Ligand-Gated ion Channel (lgc-32), Caenorhabditis elegans [Q22588]

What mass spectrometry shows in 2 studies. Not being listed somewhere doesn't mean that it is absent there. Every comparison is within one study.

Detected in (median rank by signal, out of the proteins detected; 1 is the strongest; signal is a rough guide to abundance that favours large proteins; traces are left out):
- whole body — #3200 of 4900 (2 studies, 3000 to 3300)

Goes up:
- day 15 vs day 1 of adulthood, wild type [whole adult C. elegans worms]: 2.4x (n=4)
- adult day 12 vs adult day 2, both control RNAi [whole adult Caenorhabditis elegans worms fed E. coli HT115]: 2.1x (n=5)

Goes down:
- daf-2(e1370) vs wild type, both at day 15 of adulthood [whole adult C. elegans worms]: 2.6x (n=4)